Homo sapiens PIK3C2B Phosphatidylinositol 4-phosphate 3-kinase C2 domain-containing subunit beta

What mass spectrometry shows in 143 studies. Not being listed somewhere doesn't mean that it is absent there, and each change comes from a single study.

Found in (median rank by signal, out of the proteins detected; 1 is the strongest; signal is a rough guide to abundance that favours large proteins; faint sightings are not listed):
* iPSC-derived neuronal cells: rank 1400 of 7600 (1 study)
* OCI-Ly1 cells: rank 2100 of 7900 (1 study)
* T-ALL cells: rank 2000 of 7500 (1 study)
* frontal lobe: rank 1300 of 3000 (1 study)
* D283 Med cells: rank 2400 of 9600 (1 study)
* iPSC-derived neural cells: rank 2400 of 8300 (1 study)
* cortical organoids: rank 2400 of 6100 (1 study)
* CD34+ hematopoietic stem/progenitor cells: rank 2600 of 7000 (1 study)
* induced neurons: rank 2900 of 7600 (3 studies, 2300 to 3500)
* TEX cells: rank 2800 of 6800 (1 study)
* urothelial cells: rank 3000 of 7500 (1 study)
* iPSC-derived neurons: rank 3000 of 6900 (5 studies, 2300 to 4900)
* urothelial cells (Homo sapiens with BK polyomavirus): rank 3200 of 7500 (1 study)
* organotypic epidermis: rank 3000 of 6700 (1 study)
* skin tumor: rank 3000 of 6500 (1 study)
* BT-20 cells: rank 3400 of 8100 (1 study)
* cervical squamous cell carcinoma cells: rank 3100 of 6300 (1 study)
* patient-derived tumoroids: rank 3200 of 6600 (1 study)
* iPSC-derived microglia: rank 3200 of 6700 (2 studies, 2100 to 4300)
* NCI-H660 cells: rank 3800 of 9500 (1 study)
* iPSC-derived macrophages: rank 3400 of 7200 (2 studies, 2200 to 4600)
* iPSC-derived dopaminergic neurons: rank 3800 of 8800 (1 study)
* LNCaP cells: rank 3900 of 8800 (1 study)
* neural progenitor cells: rank 3600 of 7500 (2 studies, 3300 to 4000)
* trophectoderm-like cells: rank 3900 of 8600 (1 study)
* BeWo b30 cells: rank 2600 of 4000 (1 study)
* RC-K8 cells: rank 3700 of 7800 (1 study)
* HT-29 cells: rank 4100 of 9100 (3 studies, 3900 to 5500)
* cerebral organoids: rank 3700 of 7500 (3 studies, 3700 to 4200)
* renal proximal tubular epithelial cells: rank 3700 of 7500 (1 study)
* breast tumor: rank 2900 of 4600 (1 study)
* SK-N-BE(2) cells: rank 3300 of 6000 (1 study)
* NALM-6 cells: rank 3900 of 8100 (1 study)
* colorectal cancer organoids: rank 3500 of 6300 (2 studies, 3300 to 3600)
* BT-474 cells: rank 3900 of 8000 (2 studies, 1900 to 5900)
* intestinal epithelial cell monolayers: rank 3300 of 5500 (1 study)
* blastocyst: rank 3400 of 5800 (1 study)
* renal proximal tubular epithelial cells (Homo sapiens with BK polyomavirus): rank 3900 of 7500 (1 study)
* MCF7 cells: rank 3900 of 7500 (8 studies, middle half 2800 to 4900)
* GP2d cells: rank 3600 of 6200 (1 study)
* iPSC-derived cortical neurons: rank 3400 of 5500 (2 studies, 2500 to 4300)
* PC-3 cells: rank 4400 of 9000 (1 study)
* urinary bladder: rank 3100 of 4600 (1 study)
* tonsil: rank 3300 of 5000 (1 study)
* KBM-7 cells: rank 4100 of 7500 (1 study)
* HUVEC: rank 4400 of 8500 (1 study)
* colon organoids: rank 3500 of 5400 (2 studies, 2000 to 5100)
* SH-SY5Y cells: rank 4500 of 8700 (7 studies, 2500 to 6300)
* LS1034 cells: rank 4300 of 7900 (1 study)
* colorectal tumor: rank 4400 of 8000 (2 studies, 4000 to 4800)
* endothelial colony forming cells: rank 4500 of 8300 (1 study)
* SEM cells: rank 4500 of 8100 (1 study)
* intestinal organoid monolayers (Homo sapiens with microbial community): rank 4000 of 6300 (1 study)
* HMy2.C1R cells: rank 4500 of 7700 (1 study)
* HPAC cells: rank 4000 of 6100 (1 study)
* NCI-H292 cells: rank 4000 of 6000 (1 study)
* white matter: rank 4300 of 6900 (1 study)
* SW1990 cells: rank 4400 of 7000 (1 study)
* Huh7 cells: rank 5200 of 9800 (3 studies, 3000 to 6400)
* LS180 cells: rank 5500 of 11000 (1 study)
* A549 cells (Homo sapiens with Influenza A virus): rank 5000 of 8800 (2 studies, 4900 to 5000)
* HAP1 cells: rank 4900 of 8500 (3 studies, 4700 to 5900)
* SK-MEL-28 cells: rank 5600 of 11000 (1 study)
* cardiac endothelial cells: rank 4900 of 8400 (1 study)
* skin organoid epidermis: rank 4500 of 7100 (1 study)
* U2OS cells: rank 4300 of 6400 (1 study)
* ovarian tumor: rank 4300 of 6400 (1 study)
* DLD-1 cells: rank 4900 of 8100 (2 studies, 3800 to 6000)
* Mast97 cells: rank 5100 of 8700 (1 study)
* kidney endothelial cells: rank 5000 of 8500 (1 study)
* KCNR cells: rank 5100 of 8700 (1 study)
* induced pluripotent stem cells: rank 5000 of 8000 (6 studies, 1400 to 6400)
* MAST109 cells: rank 5200 of 8700 (1 study)
* A549 cells: rank 4800 of 7500 (3 studies, 4400 to 4900)
* COR-L24 cells: rank 5100 of 8500 (1 study)
* liver endothelial cells: rank 5200 of 8400 (1 study)
* embryoid bodies: rank 5600 of 9500 (1 study)
* placenta barrier model: rank 4900 of 7200 (1 study)
* HCT116 cells: rank 5700 of 9700 (2 studies, 5300 to 6000)
* MCF7 and T47D cells: rank 5000 of 7400 (1 study)
* U937 cells: rank 5000 of 7300 (1 study)
* lung endothelial cells: rank 5400 of 8500 (1 study)
* MDA-MB-468 cells: rank 6100 of 11000 (1 study)
* brain endothelial cells: rank 5400 of 8500 (1 study)
* SW1463 cells: rank 5500 of 8600 (1 study)
* lymphoma cell lines: rank 5600 of 9100 (1 study)
* aortic endothelial cells: rank 5500 of 8600 (1 study)
* K562 cells: rank 5400 of 8100 (1 study)
* HaCaT cells: rank 5800 of 9000 (2 studies, 5700 to 5900)
* cultured cancer cells: rank 5600 of 8300 (1 study)
* prefrontal cortex: rank 5700 of 8500 (1 study)
* iPSC-derived cardiomyocytes: rank 6500 of 11000 (1 study)
* HEK293 Flp-In cells: rank 5700 of 8400 (1 study)
* TT cells: rank 5600 of 8100 (1 study)
* lentoid bodies: rank 6100 of 8700 (1 study)
* HEK293 cells: rank 7100 of 11000 (1 study)
* 1321N1 cells: rank 7400 of 11000 (1 study)

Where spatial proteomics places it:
* nucleus: CFBE41o- cells
* cytosol: HEK293 cells
* plasma membrane: iNeurons

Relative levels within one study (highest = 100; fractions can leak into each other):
* SK-BR-3 cells 100, HCC1187 cells 65, MCF7 cells 52, HCC1954 cells 50, down to BT-549 cells 29
* RPMI-8402 cells 100, MHH-CALL-4 cells 80, 380 cells 75, MOLT-14 cells 70, down to MOLT-4 cells 22

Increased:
* brain microvessels isolated from post-mortem human cortex | development group (neonates and infants) vs children and adults | 2× (n=10)
* human CHLA-10 Ewing sarcoma cells with doxycycline-inducible EWSR1-FLI1 shRNA | doxycycline-induced EWSR1-FLI1 knockdown vs untreated | 1.6× (n=3)
* 10-week cortical organoids differentiated from human induced pluripotent stem cells vs human induced pluripotent stem cells (UCLiOO017-A-1 line) | cortical organoids (IDMA medium) vs undifferentiated iPSCs | 2.7× (n=3)
* human neural stem cells differentiated in culture for 14 days vs human neural stem cells in culture | 14 days of differentiation (PBS) vs undifferentiated | 1.8× (n=3)
* embryoid bodies differentiated from human hi12 iPSCs vs human hi12 induced pluripotent stem cells | embryoid bodies vs iPSCs | 2× (n=3)
* H9 human embryonic stem cells differentiating into induced neurons by NGN2 induction | day 2 vs day 0 of neuronal differentiation | 1.6× (n=2)
* H9 human embryonic stem cells differentiating into induced neurons by NGN2 induction | day 4 vs day 0 of neuronal differentiation | 2.4× (n=2)
* H9 human embryonic stem cells differentiating into induced neurons by NGN2 induction | day 6 vs day 0 of neuronal differentiation | 2.2× (n=2)
* H9 human embryonic stem cells differentiating into induced neurons by NGN2 induction | day 8 vs day 0 of neuronal differentiation | 1.9× (n=2); this study has 2 more such comparisons
* human iPSC-derived cells carrying doxycycline-inducible NGN2, cultured feeder-free | day 7 of neuronal induction vs undifferentiated iPSCs | 5× (n=3)
* human iPSC-derived cells carrying doxycycline-inducible NGN2, cultured feeder-free | day 14 of neuronal induction vs undifferentiated iPSCs | 4.4× (n=3)
* human KOLF2.1J iPSCs differentiated into neurons in culture | day 3 of neuronal differentiation vs undifferentiated iPSCs | 1.8× (n=5)
* human KOLF2.1J iPSCs differentiated into neurons in culture | day 7 of neuronal differentiation vs undifferentiated iPSCs | 2.6× (n=5)
* human KOLF2.1J iPSCs differentiated into neurons in culture | day 10 of neuronal differentiation vs undifferentiated iPSCs | 3.2× (n=5)
* human KOLF2.1J iPSCs differentiated into neurons in culture | day 14 of neuronal differentiation vs undifferentiated iPSCs | 4× (n=5); this study has 2 more such comparisons
* human NGN3-inducible iPSC-derived neurons (NGN3m line) differentiated in culture | day 5 vs day 3 of doxycycline-induced NGN3 differentiation | 1.8× (n=3)
* human Ff-I01 iPSCs differentiated into hepatocyte-like cells in 2D culture | day 17 of differentiation vs day 0 iPSCs | 6.7× (n=2)
* human pancreatic ductal adenocarcinoma cells | sotorasib (5 days) vs DMSO | 1.6× (n=3)
* pancreatic cells differentiated in vitro from human embryonic stem cell line HUES8 | day 59 duct-like organoids vs day 13 pancreatic progenitors | 1.4× (n=3)
* human PC3 prostate cancer cells vs human RWPE-1 benign prostate epithelial cells | PC3 prostate cancer cells vs benign RWPE-1 cells, both in MEM | 2× (n=3)
* human ReNcell neural stem cells differentiated into neurons | day 3 vs day 0 of neuronal induction, 2D culture | 2.1× (n=2)
* human ReNcell neural stem cells differentiated into neurons | day 8 vs day 0 of neuronal induction, 2D culture | 1.8× (n=2)
* human ReNcell neural stem cells differentiated into neurons | day 18 vs day 0 of neuronal induction, 2D culture | 1.6× (n=2)
* human ReNcell neural stem cells differentiated into neurons | day 3 vs day 0 of neuronal induction, 3D culture | 1.4× (n=2)
* human SEM B-cell acute lymphoblastic leukemia cells carrying an auxin-inducible degron on CTCF | CTCF degradation by IAA (48 h) vs untreated | 1.3× (n=3)
* human pluripotent stem cells differentiating into cerebral organoids | 8 days vs 0 min of differentiation | 1.5× (n=4)
* human naive pluripotent stem cells differentiated in 2D culture toward trophectoderm | 2% DMSO vs N2B27 medium without DMSO | 1.7×

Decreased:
* human 22Rv1 prostate cancer cells vs human RWPE-1 benign prostate epithelial cells | 22Rv1 prostate cancer cells vs benign RWPE-1 cells, both in MEM | quantified only in RWPE-1 MEM (n=3)
* primary B cells isolated from human peripheral blood and cultured | EBV infection (4 days) vs uninfected | 1.4× (n=3)
* primary B cells isolated from human peripheral blood and cultured | EBV infection (7 days) vs uninfected | 1.5× (n=3)
* primary B cells isolated from human peripheral blood and cultured | EBV infection (14 days) vs uninfected | 1.8× (n=3)
* primary B cells isolated from human peripheral blood and cultured | EBV infection (28 days) vs uninfected | 2.5× (n=3)
* primary human brain microvascular endothelial cells grown in culture | 50 µM morphine (24 h) vs untreated | 1.6× (n=3)
* human HCT-116 colon cancer cells | CB039 (24 h) vs DMSO | 1.6× (n=4)
* human HEK293 wild-type cells | hypoxia (1% O2, 1 week) vs normoxia (21% O2) | quantified only in Normoxia (n=3)
* proliferative early-passage human IMR90 lung fibroblasts | DMAG-17 (3 days) vs untreated | quantified only in untreated (n=3)
* human jejunal enteroids derived from adult stem cells | apical-out suspension culture vs Matrigel culture, both in differentiation medium for 6 days | 3.7× (n=4)
* human JeKo-1 mantle cell lymphoma cells with CRISPR activation | CTL019 CAR-T cells (3 days) vs no CAR-T cells, non-targeting control | 2× (n=3)
* human MCF7 breast cancer cells | tamoxifen-resistant (TAMR) vs parental, both serum-starved and unstimulated | 2× (n=3)
* human MCF7 breast cancer cells | tamoxifen-resistant (TAMR) cells with 4-hydroxytamoxifen vs parental cells in normal medium | 1.5× (n=3)
* human MEG-01 megakaryoblastic cells | wild-type FLI1 overexpression vs empty vector | 1.6× (n=4)
* in vitro differentiated human SGBS adipocytes | 10 µM TBBPA vs DMSO (8 days) | 2.9× (n=4)
* human U251 glioblastoma cells under continuous temozolomide treatment | temozolomide for 6 days vs untreated | 1.7× (n=5)
* tissue-engineered human veins | reconditioning with whole blood vs decellularized | 1.6× (n=15)

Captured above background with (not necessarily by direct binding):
* streptavidin pull-downs of APEX2-labelled proteins from human HEK293T cells expressing APEX2 fusion constructs | wild-type ZFP36L1-APEX2 pull-down vs GFP-APEX2 control | 14× (n=3)
* streptavidin pull-downs from human HEK293 T-REx cells expressing BirA*-FLAG fusions, induced with tetracycline and treated with biotin | EPHA2-BirA*-FLAG BioID vs YFP-BirA*-FLAG control | quantified only in EPHA2 BioID (n=3)

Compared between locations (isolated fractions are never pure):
* Homo sapiens | blood outgrowth endothelial cells vs umbilical vein endothelial cells, both untreated | 3.1× lower (n=3)
* Homo sapiens | immortalized HCMEC/D3 cells vs primary HBMVEC | 2.5× lower (n=3)
* Homo sapiens | HT-29 cells vs iPSCs | 2.3× higher (n=3)
* Homo sapiens iPSC-derived cortical neurons | neurites vs somata, wild-type ZNF804A | 2.3× higher (n=5)
* human neural stem cells | nucleus vs cytosol | 1.7× lower (n=4)

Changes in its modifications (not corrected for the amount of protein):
* K465 ubiquitylation (GlyGly on lysine) (O00750): left atrial appendage tissue of patients undergoing cardiac valve surgery | atrial fibrillation vs sinus rhythm | 2.3× higher (n=3)
* S13 phosphorylation (O00750): human DLD-1 cells | 10% serum (10 min) vs untreated | 1.7× lower (n=4)
* S13 phosphorylation (O00750): human skin-derived mast cells cultured from skin | SCF (8 min) vs untreated | 2.7× lower (n=3)
* S13 phosphorylation (O00750): human skin-derived mast cells cultured from skin | SCF (30 min) vs untreated | 3.9× lower (n=3)
* S13 phosphorylation (O00750): human skin-derived mast cells cultured from foreskin tissue | SCF (8 min) vs untreated | 2.7× lower (n=3)
* S13 phosphorylation (O00750): human skin-derived mast cells cultured from foreskin tissue | SCF (30 min) vs untreated | 3.9× lower (n=3)
* S1422 phosphorylation (O00750): human DLD-1 cells | 10% serum (10 min) vs untreated | 2.1× lower (n=4)
* S155 phosphorylation (O00750): human BL-2 Burkitt lymphoma cells | 30 min anti-IgM stimulation vs unstimulated, both with DMSO solvent | 1.4× higher (n=2)
* S155 phosphorylation (O00750): human skin-derived mast cells cultured from skin | SCF (8 min) vs untreated | 1.6× higher (n=3)
* S155 phosphorylation (O00750): human skin-derived mast cells cultured from skin | SCF (30 min) vs untreated | 2.4× higher (n=3)
* S155 phosphorylation (O00750): human skin-derived mast cells cultured from foreskin tissue | SCF (8 min) vs untreated | 1.6× higher (n=3)
* S155 phosphorylation (O00750): human skin-derived mast cells cultured from foreskin tissue | SCF (30 min) vs untreated | 2.4× higher (n=3)
* S155 phosphorylation (O00750): human pluripotent stem cells differentiating into cerebral organoids | 4 days vs 0 min of differentiation | 1.5× higher (n=4)
* S155 phosphorylation (O00750): human pluripotent stem cells differentiating into cerebral organoids | 8 days vs 0 min of differentiation | 1.5× higher (n=4)
* S155 phosphorylation (O00750): human SW837 colorectal cancer cells | MRTX1257 (72 h) vs DMSO | 1.5× higher (n=4)
* S225 phosphorylation (O00750): human BT-474 cells | 10% serum (10 min) vs untreated | 3.9× lower (n=4)
* S308 phosphorylation (O00750): human HaCaT cells | 10% serum (10 min) vs untreated | 7.6× higher (n=4)
* S87 phosphorylation (O00750): human HaCaT cells | 10% serum (10 min) vs untreated | 110× lower (n=4)
* Y1401 phosphotyrosine (O00750): orthotopic xenograft tumours of human HPAF-II pancreatic cancer cells in NSG mice | ETC-159 (56 h) vs vehicle | 2× lower (n=5)
* Y228 phosphorylation (O00750): human skin-derived mast cells cultured from skin | SCF (8 min) vs untreated | quantified only in SCF 8 min (n=3)